== Protein content of untreated human MOLM-13 acute myeloid leukemia cells (1 to 257 of 2318) ==

MOLM-13 is a human acute myeloid leukemia cell line grown in suspension. Here, cells left untreated for 72 h in culture were lysed whole and their proteins identified and quantified by label-free mass spectrometry. They served as the reference for cells exposed to the hypomethylating drugs azacytidine and decitabine.

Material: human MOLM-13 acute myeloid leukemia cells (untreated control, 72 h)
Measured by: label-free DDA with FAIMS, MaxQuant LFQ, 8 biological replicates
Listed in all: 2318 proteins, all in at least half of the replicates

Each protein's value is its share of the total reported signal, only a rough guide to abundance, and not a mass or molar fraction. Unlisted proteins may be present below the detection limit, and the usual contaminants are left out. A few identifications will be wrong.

gene name,description,share (%),found in
H2AC20/H2AC18/H2AC14/…,Histone H2A type 2-C,3.3,8/8
H4C1,Histone H4,2.9,8/8
GAPDH,Glyceraldehyde-3-phosphate dehydrogenase,1.8,8/8
NME2,Nucleoside diphosphate kinase B,1.3,8/8
ALDOA,Fructose-bisphosphate aldolase A,1.3,8/8
EEF1A1/EEF1A1P5,Elongation factor 1-alpha 1,1.2,8/8
H2BC14/H2BC15/H2BC9/…,Histone H2B type 1-M,1.1,8/8
ATP5F1B,"ATP synthase F(1) complex subunit beta, mitochondrial",0.98,8/8
HSP90AB1,Heat shock protein HSP 90-beta,0.91,8/8
PPIA,Peptidyl-prolyl cis-trans isomerase A,0.89,8/8
PKM,Pyruvate kinase PKM,0.82,8/8
HNRNPA2B1,Heterogeneous nuclear ribonucleoproteins A2/B1,0.81,8/8
HSPB1,Heat shock protein beta-1,0.72,8/8
AK2,"Adenylate kinase 2, mitochondrial",0.59,8/8
TUBB,Tubulin beta chain,0.57,8/8
PRDX1,Peroxiredoxin-1,0.54,8/8
ENO1,Alpha-enolase,0.53,8/8
NPM1,Nucleophosmin,0.47,8/8
RPSA,Small ribosomal subunit protein uS2,0.45,8/8
ATP5F1A,"ATP synthase F(1) complex subunit alpha, mitochondrial",0.45,8/8
EIF4A1,Eukaryotic initiation factor 4A-I,0.44,8/8
RPS3A,Small ribosomal subunit protein eS1,0.44,8/8
PRTN3,Myeloblastin,0.44,8/8
LCP1,Plastin-2,0.44,8/8
CALM3/CALM2/CALM1,Calmodulin-3,0.43,8/8
EEF2,Elongation factor 2,0.43,8/8
TKT,Transketolase,0.41,8/8
FABP5,Fatty acid-binding protein 5,0.4,8/8
HSP90B1,Endoplasmin,0.39,8/8
MT-CO2,Cytochrome c oxidase subunit 2,0.38,8/8
SERBP1,SERPINE1 mRNA-binding protein 1,0.36,8/8
HNRNPA1/HNRNPA1L2,Heterogeneous nuclear ribonucleoprotein A1,0.36,8/8
SRSF3,Serine/arginine-rich splicing factor 3,0.35,8/8
TPT1,Translationally-controlled tumor protein,0.35,8/8
UQCRC1,"Cytochrome b-c1 complex subunit 1, mitochondrial",0.34,8/8
FASN,Fatty acid synthase,0.34,8/8
DARS1,"Aspartate--tRNA ligase, cytoplasmic",0.34,8/8
HSP90AA1,Heat shock protein HSP 90-alpha,0.32,8/8
SRSF7,Serine/arginine-rich splicing factor 7,0.32,8/8
HSPD1,"60 kDa heat shock protein, mitochondrial",0.31,8/8
BSG,Basigin,0.3,8/8
EIF3A,Eukaryotic translation initiation factor 3 subunit A,0.3,8/8
HNRNPH1,Heterogeneous nuclear ribonucleoprotein H,0.29,8/8
PGAM1,Phosphoglycerate mutase 1,0.27,8/8
UBE2N/UBE2NL,Ubiquitin-conjugating enzyme E2 N,0.26,8/8
CCT6A,T-complex protein 1 subunit zeta,0.26,8/8
HSPA8,Heat shock cognate 71 kDa protein,0.26,8/8
YWHAE,14-3-3 protein epsilon,0.25,8/8
COMT,Catechol O-methyltransferase,0.25,8/8
P4HB,Protein disulfide-isomerase,0.25,8/8
PTPN6,Tyrosine-protein phosphatase non-receptor type 6,0.24,8/8
DDX39A,ATP-dependent RNA helicase DDX39A,0.24,8/8
PRKDC,DNA-dependent protein kinase catalytic subunit,0.24,8/8
VDAC1,Non-selective voltage-gated ion channel VDAC1,0.23,8/8
MSN,Moesin,0.23,8/8
PGK1,Phosphoglycerate kinase 1,0.23,8/8
EEF1D,Elongation factor 1-delta,0.22,8/8
ABRACL,Costars family protein ABRACL,0.22,8/8
HSPA1L,Heat shock 70 kDa protein 1-like,0.22,4/8
LGALS1,Galectin-1,0.22,8/8
EIF3B,Eukaryotic translation initiation factor 3 subunit B,0.22,8/8
RPL7,Large ribosomal subunit protein uL30,0.22,8/8
NCL,Nucleolin,0.21,8/8
VIM,Vimentin,0.21,8/8
RUVBL1,RuvB-like 1,0.21,8/8
CLIC1,Chloride intracellular channel protein 1,0.21,8/8
FKBP4,Peptidyl-prolyl cis-trans isomerase FKBP4,0.21,8/8
YBX1,Y-box-binding protein 1,0.21,8/8
PDCD4,Programmed cell death protein 4,0.21,8/8
CSE1L,Exportin-2,0.21,8/8
EIF4H,Eukaryotic translation initiation factor 4H,0.21,8/8
RPL7A,Large ribosomal subunit protein eL8,0.2,8/8
PRDX2,Peroxiredoxin-2,0.2,8/8
EEF1G,Elongation factor 1-gamma,0.2,8/8
LDHA,L-lactate dehydrogenase A chain,0.2,8/8
HNRNPK,Heterogeneous nuclear ribonucleoprotein K,0.2,8/8
PFN1,Profilin-1,0.2,8/8
LMNA,Prelamin-A/C,0.19,8/8
HSPA9,"Stress-70 protein, mitochondrial",0.19,8/8
MDH2,"Malate dehydrogenase, mitochondrial",0.19,8/8
HNRNPF,Heterogeneous nuclear ribonucleoprotein F,0.19,8/8
MYH9,Myosin-9,0.19,8/8
LARS1,"Leucine--tRNA ligase, cytoplasmic",0.18,8/8
ACTR3,Actin-related protein 3,0.18,8/8
HNRNPM,Heterogeneous nuclear ribonucleoprotein M,0.18,8/8
YWHAB,14-3-3 protein beta/alpha,0.18,8/8
SYNCRIP,Heterogeneous nuclear ribonucleoprotein Q,0.18,8/8
DDX39B,Spliceosome RNA helicase DDX39B,0.18,8/8
RANBP1,Ran-specific GTPase-activating protein,0.17,8/8
MCM4,DNA replication licensing factor MCM4,0.17,8/8
GDI2,Rab GDP dissociation inhibitor beta,0.17,8/8
ZYX,Zyxin,0.17,8/8
PRMT1,Protein arginine N-methyltransferase 1,0.17,8/8
KPNB1,Importin subunit beta-1,0.17,8/8
PSME1,Proteasome activator complex subunit 1,0.17,8/8
LDHB,L-lactate dehydrogenase B chain,0.16,8/8
SET,Protein SET,0.16,8/8
EWSR1,RNA-binding protein EWS,0.16,8/8
PAK2,Serine/threonine-protein kinase PAK 2,0.16,8/8
RPL6,Large ribosomal subunit protein eL6,0.16,8/8
ILF3,Interleukin enhancer-binding factor 3,0.16,8/8
SRSF1,Serine/arginine-rich splicing factor 1,0.16,8/8
CCT2,T-complex protein 1 subunit beta,0.16,8/8
FBL,rRNA 2'-O-methyltransferase fibrillarin,0.16,8/8
HSPA5,Endoplasmic reticulum chaperone BiP,0.16,8/8
HINT1,Adenosine 5'-monophosphoramidase HINT1,0.16,8/8
RPL12,Large ribosomal subunit protein uL11,0.16,8/8
RACK1,Small ribosomal subunit protein RACK1,0.15,8/8
CCT7,T-complex protein 1 subunit eta,0.15,8/8
HNRNPU,Heterogeneous nuclear ribonucleoprotein U,0.15,8/8
RPL13,Large ribosomal subunit protein eL13,0.15,8/8
IMMT,MICOS complex subunit MIC60,0.15,8/8
TCP1,T-complex protein 1 subunit alpha,0.15,8/8
SFPQ,"Splicing factor, proline- and glutamine-rich",0.15,8/8
MCM5,DNA replication licensing factor MCM5,0.15,8/8
CCT3,T-complex protein 1 subunit gamma,0.15,8/8
PM20D2,Xaa-Arg dipeptidase,0.15,8/8
UQCRC2,"Cytochrome b-c1 complex subunit 2, mitochondrial",0.15,8/8
TUFM,"Elongation factor Tu, mitochondrial",0.15,8/8
PABPC1,Polyadenylate-binding protein 1,0.15,8/8
RPL4,Large ribosomal subunit protein uL4,0.14,8/8
CCT5,T-complex protein 1 subunit epsilon,0.14,8/8
CA2,Carbonic anhydrase 2,0.14,8/8
SRSF6,Serine/arginine-rich splicing factor 6,0.14,8/8
CALR,Calreticulin,0.14,8/8
IPO5,Importin-5,0.14,8/8
RPLP0/RPLP0P6,Large ribosomal subunit protein uL10,0.14,8/8
RPS9,Small ribosomal subunit protein uS4,0.14,8/8
RPS15A,Small ribosomal subunit protein uS8,0.14,8/8
CAPZA1,F-actin-capping protein subunit alpha-1,0.14,8/8
PSMB1,Proteasome subunit beta type-1,0.14,8/8
CCT4,T-complex protein 1 subunit delta,0.14,8/8
RHOA/RHOC,Transforming protein RhoA,0.14,8/8
CLTC,Clathrin heavy chain 1,0.13,8/8
CCT8,T-complex protein 1 subunit theta,0.13,8/8
PPP1CC,Serine/threonine-protein phosphatase PP1-gamma catalytic subunit,0.13,8/8
TPM3,Tropomyosin 3,0.13,8/8
AHCY,Adenosylhomocysteinase,0.13,8/8
RPL15,Large ribosomal subunit protein eL15,0.13,6/8
PA2G4,Proliferation-associated protein 2G4,0.13,8/8
CS,"Citrate synthase, mitochondrial",0.13,8/8
CSNK2A1/CSNK2A3,Casein kinase II subunit alpha,0.13,8/8
RPS3,Small ribosomal subunit protein uS3,0.13,8/8
PHB2,Prohibitin-2,0.13,8/8
ELAVL1,ELAV-like protein 1,0.13,8/8
RBM14,RNA-binding protein 14,0.13,8/8
ASS1,Argininosuccinate synthase,0.13,8/8
SNRPD3,Small nuclear ribonucleoprotein Sm D3,0.13,8/8
RPL27A,Large ribosomal subunit protein uL15,0.13,8/8
ARHGDIB,Rho GDP-dissociation inhibitor 2,0.13,8/8
ACTN1,Alpha-actinin-1,0.13,8/8
CORO1A,Coronin-1A,0.12,8/8
XRCC6,X-ray repair cross-complementing protein 6,0.12,8/8
KHSRP,Far upstream element-binding protein 2,0.12,8/8
SNRPA,U1 small nuclear ribonucleoprotein A,0.12,8/8
PCNA,Proliferating cell nuclear antigen,0.12,8/8
PDIA3,Protein disulfide-isomerase A3,0.12,8/8
HSPH1,Heat shock protein 105 kDa,0.12,8/8
TPD52L2,Tumor protein D54,0.12,8/8
RPL35,Large ribosomal subunit protein uL29,0.12,7/8
RPS18,Small ribosomal subunit protein uS13,0.12,7/8
CAT,Catalase,0.12,8/8
MCM3,DNA replication licensing factor MCM3,0.12,8/8
YWHAZ,14-3-3 protein zeta/delta,0.12,8/8
CAP1,Adenylyl cyclase-associated protein 1,0.12,8/8
HMGB1,High mobility group protein B1,0.12,8/8
IPO7,Importin-7,0.12,8/8
RAN,GTP-binding nuclear protein Ran,0.12,8/8
RAB2A,Ras-related protein Rab-2A,0.12,8/8
RPS27A/UBC,Ubiquitin-ribosomal protein eS31 fusion protein,0.12,8/8
SRM,Spermidine synthase,0.12,8/8
EIF5A/EIF5AL1,Eukaryotic translation initiation factor 5A-1,0.11,8/8
SNRNP200,U5 small nuclear ribonucleoprotein 200 kDa helicase,0.11,8/8
PPP2CA/PPP2CB,Serine/threonine-protein phosphatase 2A catalytic subunit alpha isoform,0.11,8/8
COLGALT1,Procollagen galactosyltransferase 1,0.11,8/8
CAPZB,F-actin-capping protein subunit beta,0.11,8/8
RPL3,Large ribosomal subunit protein uL3,0.11,8/8
LMNB1,Lamin-B1,0.11,8/8
WDR1,WD repeat-containing protein 1,0.11,8/8
NHP2,H/ACA ribonucleoprotein complex subunit 2,0.11,8/8
FLNA,Filamin-A,0.11,8/8
GOT2,"Aspartate aminotransferase, mitochondrial",0.11,8/8
RPLP2,Large ribosomal subunit protein P2,0.11,8/8
WARS1,"Tryptophan--tRNA ligase, cytoplasmic",0.11,8/8
LONP1,"Lon protease homolog, mitochondrial",0.11,8/8
EIF3G,Eukaryotic translation initiation factor 3 subunit G,0.11,8/8
HAT1,Histone acetyltransferase type B catalytic subunit,0.11,8/8
M6PR,Cation-dependent mannose-6-phosphate receptor,0.1,5/8
RNH1,Ribonuclease inhibitor,0.1,8/8
PLEK,Pleckstrin,0.1,8/8
RPL14,Large ribosomal subunit protein eL14,0.1,8/8
AHSA1,Activator of 90 kDa heat shock protein ATPase homolog 1,0.1,8/8
FEN1,Flap endonuclease 1,0.1,8/8
ELANE,Neutrophil elastase,0.1,8/8
GPI,Glucose-6-phosphate isomerase,0.1,8/8
RPS8,Small ribosomal subunit protein eS8,0.1,8/8
IQGAP1,Ras GTPase-activating-like protein IQGAP1,0.1,8/8
NDUFB9,NADH dehydrogenase [ubiquinone] 1 beta subcomplex subunit 9,0.1,8/8
TMSB4X,Thymosin beta-4,0.1,7/8
BID,BH3-interacting domain death agonist,0.099,8/8
CYC1,"Cytochrome c1, heme protein, mitochondrial",0.099,8/8
ATP5F1D,"ATP synthase F(1) complex subunit delta, mitochondrial",0.099,7/8
RPL27,Large ribosomal subunit protein eL27,0.098,8/8
GSR,"Glutathione reductase, mitochondrial",0.098,8/8
SOD1,Superoxide dismutase [Cu-Zn],0.098,8/8
PHGDH,D-3-phosphoglycerate dehydrogenase,0.097,8/8
VARS1,Valine--tRNA ligase,0.097,8/8
SNRPB/SNRPN,Small nuclear ribonucleoprotein-associated proteins B and B',0.097,8/8
SUB1,Activated RNA polymerase II transcriptional coactivator p15,0.096,8/8
RPS28,Small ribosomal subunit protein eS28,0.096,8/8
PAFAH1B2,Platelet-activating factor acetylhydrolase IB subunit alpha2,0.096,8/8
MARS1,"Methionine--tRNA ligase, cytoplasmic",0.095,8/8
DDX21,Nucleolar RNA helicase 2,0.095,8/8
NONO,Non-POU domain-containing octamer-binding protein,0.095,8/8
DDX5,Probable ATP-dependent RNA helicase DDX5,0.095,8/8
SLC25A5,ADP/ATP translocase 2,0.094,8/8
DUT,"Deoxyuridine 5'-triphosphate nucleotidohydrolase, mitochondrial",0.094,8/8
U2AF1,Splicing factor U2AF 35 kDa subunit,0.094,8/8
RPS20,Small ribosomal subunit protein uS10,0.093,5/8
RCC2,Protein RCC2,0.093,8/8
DYNLL2/DYNLL1,"Dynein light chain 2, cytoplasmic",0.093,8/8
MCM2,DNA replication licensing factor MCM2,0.093,8/8
H2AC6/H2AC25/H2AC4,Histone H2A type 1-C,0.093,8/8
LRPPRC,"Leucine-rich PPR motif-containing protein, mitochondrial",0.091,8/8
TWF2,Twinfilin-2,0.091,8/8
GANAB,Neutral alpha-glucosidase AB,0.091,8/8
PRDX6,Peroxiredoxin-6,0.091,8/8
PTBP1,Polypyrimidine tract-binding protein 1,0.09,8/8
PPP2R1A,Serine/threonine-protein phosphatase 2A 65 kDa regulatory subunit A alpha isoform,0.09,8/8
PDIA6,Protein disulfide-isomerase A6,0.089,8/8
XRCC5,X-ray repair cross-complementing protein 5,0.089,8/8
HNRNPA3,Heterogeneous nuclear ribonucleoprotein A3,0.089,8/8
TRIM28,Transcription intermediary factor 1-beta,0.089,8/8
PGLS,6-phosphogluconolactonase,0.089,8/8
GNB1,Guanine nucleotide-binding protein G(I)/G(S)/G(T) subunit beta-1,0.088,8/8
EIF6,Eukaryotic translation initiation factor 6,0.088,8/8
GART,Trifunctional purine biosynthetic protein adenosine-3,0.087,8/8
DPYSL2,Dihydropyrimidinase-related protein 2,0.087,8/8
SRSF10,Serine/arginine-rich splicing factor 10,0.087,8/8
MIF,Macrophage migration inhibitory factor,0.086,8/8
NUP43,Nucleoporin Nup43,0.086,8/8
CBR1,Carbonyl reductase [NADPH] 1,0.086,8/8
DDX17,Probable ATP-dependent RNA helicase DDX17,0.086,8/8
CYRIB,CYFIP-related Rac1 interactor B,0.085,8/8
HNRNPD,Heterogeneous nuclear ribonucleoprotein D0,0.085,8/8
GBE1,"1,4-alpha-glucan-branching enzyme",0.085,8/8
UQCRH,"Cytochrome b-c1 complex subunit 6, mitochondrial",0.085,8/8
PARK7,Parkinson disease protein 7,0.084,8/8
HSD17B10,3-hydroxyacyl-CoA dehydrogenase type-2,0.084,8/8
MCM6,DNA replication licensing factor MCM6,0.084,8/8
ARHGDIA,Rho GDP-dissociation inhibitor 1,0.084,8/8
PCBP1,Poly(rC)-binding protein 1,0.083,8/8
PSMC5,26S proteasome regulatory subunit 8,0.082,8/8
PLIN3,Perilipin-3,0.081,8/8
DHX15,ATP-dependent RNA helicase DHX15,0.081,8/8
ERH,Enhancer of rudimentary homolog,0.081,8/8
GAR1,H/ACA ribonucleoprotein complex subunit 1,0.08,7/8

The most abundant proteins are typical of a proliferating cell: actin, core histones, glycolytic enzymes such as GAPDH, ALDOA, PKM and ENO1, translation factors and chaperones. Myeloid identity shows in myeloblastin (PRTN3), and blood-cell identity in proteins such as plastin-2 (LCP1) and pleckstrin (PLEK).